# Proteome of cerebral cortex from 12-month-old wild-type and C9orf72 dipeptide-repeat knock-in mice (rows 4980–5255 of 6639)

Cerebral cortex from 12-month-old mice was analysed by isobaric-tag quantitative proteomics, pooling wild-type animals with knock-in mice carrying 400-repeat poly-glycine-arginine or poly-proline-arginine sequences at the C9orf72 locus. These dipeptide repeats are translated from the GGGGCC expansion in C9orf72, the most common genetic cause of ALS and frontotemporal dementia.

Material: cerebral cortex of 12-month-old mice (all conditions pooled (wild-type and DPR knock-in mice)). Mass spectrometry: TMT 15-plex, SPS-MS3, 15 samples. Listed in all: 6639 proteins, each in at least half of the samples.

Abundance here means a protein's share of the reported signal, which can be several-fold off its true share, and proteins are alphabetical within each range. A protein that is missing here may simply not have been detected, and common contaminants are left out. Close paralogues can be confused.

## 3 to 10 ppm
gene,protein_id,name
Abca1,P41233,Phospholipid-transporting ATPase ABCA1
Abca3,Q8R420,Phospholipid-transporting ATPase ABCA3
Abcc1,O35379,Multidrug resistance-associated protein 1
Abcc9,P70170,ATP-binding cassette sub-family C member 9
Abhd17b,Q7M759,Alpha/beta hydrolase domain-containing protein 17B
Acad11,Q80XL6,Acyl-CoA dehydrogenase family member 11
Adcy6,Q01341,Adenylate cyclase type 6
Adhfe1,Q8R0N6,"Hydroxyacid-oxoacid transhydrogenase, mitochondrial"
Aktip,Q64362,AKT-interacting protein
Alg1,Q921Q3,Chitobiosyldiphosphodolichol beta-mannosyltransferase
Ambp,Q07456,Protein AMBP
Anxa1,P10107,Annexin A1
Ap1s2,Q9DB50,AP-1 complex subunit sigma-2
Arhgap10,Q6Y5D8,Rho GTPase-activating protein 10
Arhgap20,Q6IFT4,Rho GTPase-activating protein 20
Arhgap31,A6X8Z5,Rho GTPase-activating protein 31
Arl6ip4,Q9JM93,ADP-ribosylation factor-like protein 6-interacting protein 4
Armcx2,Q6A058,Armadillo repeat-containing X-linked protein 2
Asic2,Q925H0,Acid-sensing ion channel 2
Atg2a,Q6P4T0,Autophagy-related protein 2 homolog A
Atp5mf,P56135,"ATP synthase F(0) complex subunit f, mitochondrial"
Atp9b,P98195,Probable phospholipid-transporting ATPase IIB
Atxn3,Q9CVD2,Ataxin-3
Azi2,Q9QYP6,5-azacytidine-induced protein 2
Bax,Q07813,Apoptosis regulator BAX
Baz2b,A2AUY4,Bromodomain adjacent to zinc finger domain protein 2B
Bbs4,Q8C1Z7,BBSome complex member BBS4
Bcl2l1,Q64373,Bcl-2-like protein 1
Bgn,P28653,Biglycan
Bltp2,Q5SYL3,Bridge-like lipid transfer protein family member 2
Bnip1,Q6QD59,Vesicle transport protein SEC20
Borcs7,Q9CRC6,BLOC-1-related complex subunit 7
Btf3l4,Q9CQH7,Transcription factor BTF3 homolog 4
C1qtnf4,Q8R066,Complement C1q tumor necrosis factor-related protein 4
Ca7,Q9ERQ8,Carbonic anhydrase 7
Cabp1,Q9JLK7,Calcium-binding protein 1
Cbln1,Q9R171,Cerebellin-1
Cbln4,Q8BME9,Cerebellin-4
Ccdc85c,E9Q6B2,Coiled-coil domain-containing protein 85C
Ccp110,Q7TSH4,Centriolar coiled-coil protein of 110 kDa
Cd44,P15379,CD44 antigen
Cd99l2,Q8BIF0,CD99 antigen-like protein 2
Cdh5,P55284,Cadherin-5
Cdk2ap1/Cdk2ap2,O35207,Cyclin-dependent kinase 2-associated protein 1
Cep97,Q9CZ62,Centrosomal protein of 97 kDa
Cept1,Q8BGS7,Choline/ethanolaminephosphotransferase 1
Chdh,Q8BJ64,"Choline dehydrogenase, mitochondrial"
Chn2,Q80XD1,Beta-chimaerin
Clcn2,Q9R0A1,Chloride channel protein 2
Cldn12,Q9ET43,Claudin-12
Clptm1l,Q8BXA5,Lipid scramblase CLPTM1L
Cnot10,Q8BH15,CCR4-NOT transcription complex subunit 10
Coa6,Q8BGD8,Cytochrome c oxidase assembly factor 6 homolog
Cog6,Q8R3I3,Conserved oligomeric Golgi complex subunit 6
Commd1,Q8K4M5,COMM domain-containing protein 1
Commd5,Q8R395,COMM domain-containing protein 5
Cpne9,Q1RLL3,Copine-9
Cpq,Q9WVJ3,Carboxypeptidase Q
Ctc1,Q5SUQ9,CST complex subunit CTC1
Ctcf,Q61164,Transcriptional repressor CTCF
Ctss,O70370,Cathepsin S
Cyp2d11/Cyp2d26/Cyp2d10,P24457,Cytochrome P450 2D11
Cyp2s1,Q9DBX6,Cytochrome P450 2S1
Dapk1,Q80YE7,Death-associated protein kinase 1
Dbr1,Q923B1,Lariat debranching enzyme
Ddr1,Q03146,Epithelial discoidin domain-containing receptor 1
Ddrgk1,Q80WW9,DDRGK domain-containing protein 1
Dennd10,Q9D8N2,DENN domain-containing protein 10
Dhrs13,Q5SS80,Dehydrogenase/reductase SDR family member 13
Dnajc9,Q91WN1,DnaJ homolog subfamily C member 9
Dock5,B2RY04,Dedicator of cytokinesis protein 5
Dop1a,Q8BL99,Protein DOP1A
Elac1,Q8VEB6,Zinc phosphodiesterase ELAC protein 1
Elp5,Q99L85,Elongator complex protein 5
Enpp1,P06802,Ectonucleotide pyrophosphatase/phosphodiesterase family member 1
Ergic2,Q9CR89,Endoplasmic reticulum-Golgi intermediate compartment protein 2
Exosc9,Q9JHI7,Exosome complex component RRP45
Extl3,Q9WVL6,Exostosin-like 3
Fads2,Q9Z0R9,Acyl-CoA 6-desaturase
Fam168a,Q8BGZ2,Protein FAM168A
Fam20b,Q8VCS3,Glycosaminoglycan xylosylkinase
Fam76a,Q922G2,Protein FAM76A
Fdft1,P53798,Squalene synthase
Fdx1,P46656,"Adrenodoxin, mitochondrial"
Fgd4,Q91ZT5,"FYVE, RhoGEF and PH domain-containing protein 4"
Fgd6,Q69ZL1,"FYVE, RhoGEF and PH domain-containing protein 6"
Fhod3,Q76LL6,FH1/FH2 domain-containing protein 3
Flrt3,Q8BGT1,Leucine-rich repeat transmembrane protein FLRT3
Fndc3a,Q8BX90,Fibronectin type-III domain-containing protein 3A
Foxj3,Q8BUR3,Forkhead box protein J3
Foxred1,Q3TQB2,FAD-dependent oxidoreductase domain-containing protein 1
Frmpd1,A2AKB4,FERM and PDZ domain-containing protein 1
Gab2,Q9Z1S8,GRB2-associated-binding protein 2
Galnt1,O08912,Polypeptide N-acetylgalactosaminyltransferase 1
Galt,Q03249,Galactose-1-phosphate uridylyltransferase
Gatad2a,Q8CHY6,Transcriptional repressor p66 alpha
Gbp2/Gbp1,Q9Z0E6,Guanylate-binding protein 2
Gdap2,Q9DBL2,Ganglioside-induced differentiation-associated protein 2
Ghdc,Q99J23,GH3 domain-containing protein
Gla,P51569,Alpha-galactosidase A
Glipr2,Q9CYL5,Golgi-associated plant pathogenesis-related protein 1
Gng11/Gngt1,P61953,Guanine nucleotide-binding protein G(I)/G(S)/G(O) subunit gamma-11
Gpkow,Q56A08,G-patch domain and KOW motifs-containing protein
Gprasp2,Q8BUY8,G-protein coupled receptor-associated sorting protein 2
Gstt3,Q99L20,Glutathione S-transferase theta-3
H3c2,P84228,Histone H3.2
Hacl1,Q9QXE0,2-hydroxyacyl-CoA lyase 1
Hcls1,P49710,Hematopoietic lineage cell-specific protein
Hcn3,O88705,Potassium/sodium hyperpolarization-activated cyclic nucleotide-gated channel 3
Hdac3,O88895,Histone deacetylase 3
Hikeshi,Q9DD02,Protein Hikeshi
Hm13,Q9D8V0,Signal peptide peptidase
Hmbs,P22907,Porphobilinogen deaminase
Hmgb3,O54879,High mobility group protein B3
Hspa13,Q8BM72,Heat shock 70 kDa protein 13
Ica1l,Q3TY65,Islet cell autoantigen 1-like protein
Ids,Q08890,Iduronate 2-sulfatase
Ift122,Q6NWV3,Intraflagellar transport protein 122 homolog
Ift74,Q8BKE9,Intraflagellar transport protein 74 homolog
Igsf11,P0C673,Immunoglobulin superfamily member 11
Igsf3,Q6ZQA6,Immunoglobulin superfamily member 3
Ikbkg,O88522,NF-kappa-B essential modulator
Ints3,Q7TPD0,Integrator complex subunit 3
Islr2,Q5RKR3,Immunoglobulin superfamily containing leucine-rich repeat protein 2
Itfg2,Q91WI7,KICSTOR complex protein ITFG2
Itga3,Q62470,Integrin alpha-3
Kank4,Q6P9J5,KN motif and ankyrin repeat domain-containing protein 4
Kbtbd3,Q8BHI4,Kelch repeat and BTB domain-containing protein 3
Kcna4,Q61423,Potassium voltage-gated channel subfamily A member 4
Kcna6,Q61923,Potassium voltage-gated channel subfamily A member 6
Kctd21,Q3URF8,BTB/POZ domain-containing protein KCTD21
Kif21b,Q9QXL1,Kinesin-like protein KIF21B
Klhl11,Q8CE33,Kelch-like protein 11
Kntc1,Q8C3Y4,Kinetochore-associated protein 1
Lpp,Q8BFW7,Lipoma-preferred partner homolog
Lrfn4,Q80XU8,Leucine-rich repeat and fibronectin type-III domain-containing protein 4
Lrtm2,Q8BGX3,Leucine-rich repeat and transmembrane domain-containing protein 2
Lss,Q8BLN5,Lanosterol synthase
Luzp2,Q8BGY3,Leucine zipper protein 2
Lyrm9,Q3UN90,LYR motif-containing protein 9
Man1b1,A2AJ15,"Endoplasmic reticulum mannosyl-oligosaccharide 1,2-alpha-mannosidase"
Mapkapk2,P49138,MAP kinase-activated protein kinase 2
Mavs,Q8VCF0,Mitochondrial antiviral-signaling protein
Maz,P56671,Myc-associated zinc finger protein
Mblac1,Q8BWY4,Metallo-beta-lactamase domain-containing protein 1
Mbnl2,Q8C181,Muscleblind-like protein 2
Med23,Q80YQ2,Mediator of RNA polymerase II transcription subunit 23
Mmp17,Q9R0S3,Matrix metalloproteinase-17
Mon1b,Q8BMQ8,Vacuolar fusion protein MON1 homolog B
Mpped1,Q91ZG2,Metallophosphoesterase domain-containing protein 1
Mrpl23,O35972,Large ribosomal subunit protein uL23m
Mrpl27,Q99N92,Large ribosomal subunit protein bL27m
Mrpl33,Q9CQP0,Large ribosomal subunit protein bL33m
Mrpl54,Q9CPW3,Large ribosomal subunit protein mL54
Msh2,P43247,DNA mismatch repair protein Msh2
Mta3,Q924K8,Metastasis-associated protein MTA3
Mtg1,Q8R2R6,Mitochondrial ribosome-associated GTPase 1
Mxra7,Q9CZH7,Matrix-remodeling-associated protein 7
Nckap1l,Q8K1X4,Nck-associated protein 1-like
Ndc1,Q8VCB1,Nucleoporin NDC1
Nkrf,Q8BY02,NF-kappa-B-repressing factor
Nup188,Q6ZQH8,Nucleoporin NUP188
Nup58,Q8R332,Nucleoporin p58/p45
Opalin,Q7M750,Opalin
Orai2,Q8BH10,Protein orai-2
Otub2,Q9CQX0,Ubiquitin thioesterase OTUB2
Otulin,Q3UCV8,Ubiquitin thioesterase otulin
P2rx7,Q9Z1M0,P2X purinoceptor 7
Papss2,O88428,Bifunctional 3'-phosphoadenosine 5'-phosphosulfate synthase 2
Paqr4,Q9JJE4,Progestin and adipoQ receptor family member 4
Pcdhb6/Pcdhb8/Pcdhb18/…,Q91XZ4,Protocadherin beta-6
Pcnt,P48725,Pericentrin
Pde1c,Q64338,"Dual specificity calcium/calmodulin-dependent 3',5'-cyclic nucleotide phosphodiesterase 1C"
Phax,Q9JJT9,Phosphorylated adapter RNA export protein
Pip4p2,Q9CZX7,"Type 2 phosphatidylinositol 4,5-bisphosphate 4-phosphatase"
Pknox2/Pknox1,Q8BG99,Homeobox protein PKNOX2
Plcd3,Q8K2J0,"1-phosphatidylinositol 4,5-bisphosphate phosphodiesterase delta-3"
Pld1,Q9Z280,Phospholipase D1
Plekhm2,Q80TQ5,Pleckstrin homology domain-containing family M member 2
Plekho2,Q8K124,Pleckstrin homology domain-containing family O member 2
Pls1,Q3V0K9,Plastin-1
Plscr3,Q9JIZ9,Phospholipid scramblase 3
Pnkp,Q9JLV6,Bifunctional polynucleotide phosphatase/kinase
Podxl,Q9R0M4,Podocalyxin
Pom121,Q8K3Z9,Nuclear envelope pore membrane protein POM 121
Ppcs,Q8VDG5,Phosphopantothenate--cysteine ligase
Ppil3,Q9D6L8,Peptidyl-prolyl cis-trans isomerase-like 3
Prkci,Q62074,Protein kinase C iota type
Prkg1,P0C605,cGMP-dependent protein kinase 1
Prpf40b,Q80W14,Pre-mRNA-processing factor 40 homolog B
Psmd10,Q9Z2X2,26S proteasome non-ATPase regulatory subunit 10
Psme4,Q5SSW2,Proteasome activator complex subunit 4
Ptbp1,P17225,Polypyrimidine tract-binding protein 1
Ptgs1,P22437,Prostaglandin G/H synthase 1
Ptpn12,P35831,Tyrosine-protein phosphatase non-receptor type 12
Ptpn2,Q06180,Tyrosine-protein phosphatase non-receptor type 2
Q8K207,Q8K207,Uncharacterized protein C1orf21 homolog
Q9CRC3,Q9CRC3,UPF0235 protein C15orf40 homolog
Q9D7E4,Q9D7E4,UPF0449 protein C19orf25 homolog
Ralgps1,A2AR50,Ras-specific guanine nucleotide-releasing factor RalGPS1
Raver1,Q9CW46,Ribonucleoprotein PTB-binding 1
Ring1,O35730,E3 ubiquitin-protein ligase RING1
Rnf112,Q96DY5,RING finger protein 112
Rnf121,Q8R1Z9,E3 ubiquitin ligase Rnf121
Robo1,O89026,Roundabout homolog 1
Rpgr,Q9R0X5,X-linked retinitis pigmentosa GTPase regulator
Rrp1,P56183,Ribosomal RNA processing protein 1 homolog A
Rsrc2,A2RTL5,Arginine/serine-rich coiled-coil protein 2
S1pr5,Q91X56,Sphingosine 1-phosphate receptor 5
Samd14,Q8K070,Sterile alpha motif domain-containing protein 14
Scn3b,Q8BHK2,Sodium channel regulatory subunit beta-3
Sdc2,P43407,Syndecan-2
Sdc3,Q64519,Syndecan-3
Sdf4,Q61112,45 kDa calcium-binding protein
Sdhaf2,Q8C6I2,"Succinate dehydrogenase assembly factor 2, mitochondrial"
Sdsl,Q8R238,Serine dehydratase-like
Sec61a2,Q9JLR1,Protein transport protein Sec61 subunit alpha isoform 2
Sephs1,Q8BH69,"Selenide, water dikinase 1"
Serinc3,Q9QZI9,Serine incorporator 3
Sfxn4,Q925N1,Sideroflexin-4
Sgsm2,Q80U12,Small G protein signaling modulator 2
Sgsm3,Q8VCZ6,Small G protein signaling modulator 3
Sharpin,Q91WA6,Sharpin
Slc25a26,Q5U680,Mitochondrial S-adenosylmethionine carrier protein
Slc33a1,Q99J27,Acetyl-coenzyme A transporter 1
Slc45a1,Q8BIV7,Proton-associated sugar transporter A
Slc4a7,Q8BTY2,Sodium bicarbonate cotransporter 3
Slc6a4,Q60857,Sodium-dependent serotonin transporter
Slc7a2,P18581,Cationic amino acid transporter 2
Slitrk4,Q810B8,SLIT and NTRK-like protein 4
Smg7,Q5RJH6,Nonsense-mediated mRNA decay factor SMG7
Sod3,O09164,Extracellular superoxide dismutase [Cu-Zn]
Sowahb,Q8BZW2,Ankyrin repeat domain-containing protein SOWAHB
Spin1,Q61142,Spindlin-1
Srebf2,Q3U1N2,Sterol regulatory element-binding protein 2
Srek1,Q8BZX4,Splicing regulatory glutamine/lysine-rich protein 1
Srsf6,Q3TWW8,Serine/arginine-rich splicing factor 6
Ssh2,Q5SW75,Protein phosphatase Slingshot homolog 2
Stambpl1,Q76N33,AMSH-like protease
Strip2,Q8C9H6,Striatin-interacting proteins 2
Syndig1,A2ANU3,Synapse differentiation-inducing gene protein 1
Taok3,Q8BYC6,Serine/threonine-protein kinase TAO3
Tbc1d1,Q60949,TBC1 domain family member 1
Tbc1d7,Q9D0K0,TBC1 domain family member 7
Tgfb1i1,Q62219,Transforming growth factor beta-1-induced transcript 1 protein
Tmeff1,Q6PFE7,Tomoregulin-1
Tmem19,Q91W52,Transmembrane protein 19
Tmem240,B2RWJ3,Transmembrane protein 240
Tmem63c,Q8CBX0,Osmosensitive cation channel TMEM63C
Tmf1,B9EKI3,TATA element modulatory factor
Tnfaip8l3,Q3TBL6,Tumor necrosis factor alpha-induced protein 8-like protein 3
Tom1l1,Q923U0,TOM1-like protein 1
Topbp1,Q6ZQF0,DNA topoisomerase 2-binding protein 1
Tp53rkb,Q99PW4,EKC/KEOPS complex subunit Tp53rkb
Trafd1,Q3UDK1,TRAF-type zinc finger domain-containing protein 1
Triap1,Q9D8Z2,TP53-regulated inhibitor of apoptosis 1
Trmt6,Q8CE96,tRNA (adenine(58)-N(1))-methyltransferase non-catalytic subunit TRM6
Tsc22d4,Q9EQN3,TSC22 domain family protein 4
Tspan9,Q8BJU2,Tetraspanin-9
Tstd3,Q9D0B5,Thiosulfate sulfurtransferase/rhodanese-like domain-containing protein 3
Ubap1,Q8BH48,Ubiquitin-associated protein 1
Ube2g2,P60605,Ubiquitin-conjugating enzyme E2 G2
Vma21,Q78T54,Vacuolar ATPase assembly integral membrane protein Vma21
Wdr18,Q4VBE8,WD repeat-containing protein 18
Wdr24,Q8CFJ9,GATOR2 complex protein WDR24
Wdr73,Q9CWR1,Integrator complex assembly factor WDR73
Wls,Q6DID7,Protein wntless homolog
Wwc2,Q6NXJ0,Protein WWC2
Xab2,Q9DCD2,Pre-mRNA-splicing factor SYF1
Ybx3,Q9JKB3,Y-box-binding protein 3
Yod1,Q8CB27,Ubiquitin thioesterase OTU1
Yy1,Q00899,Transcriptional repressor protein YY1
Zbtb7a,O88939,Zinc finger and BTB domain-containing protein 7A
Zc3h11a,Q6NZF1,Zinc finger CCCH domain-containing protein 11A
Zfand6,Q9DCH6,AN1-type zinc finger protein 6
Zswim8,Q3UHH1,Zinc finger SWIM domain-containing protein 8